Title: CCT-beta (LOC100797805), Glycine max

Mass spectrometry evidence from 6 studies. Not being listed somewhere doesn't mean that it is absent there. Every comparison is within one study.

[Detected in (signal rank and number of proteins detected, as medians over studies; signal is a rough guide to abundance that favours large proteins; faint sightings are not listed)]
• radicle | #98 of 3100 (1 study)
• tofu | #250 of 1300 (1 study)
• miso (microbial community with Glycine max) | #270 of 1200 (1 study)
• leaf | #900 of 4500 (2 studies, 540 to 1300)
• alternative protein food | #1300 of 4300 (1 study)
• tempeh (microbial community with Glycine max) | #720 of 1100 (1 study)
• root | #3700 of 5500 (1 study)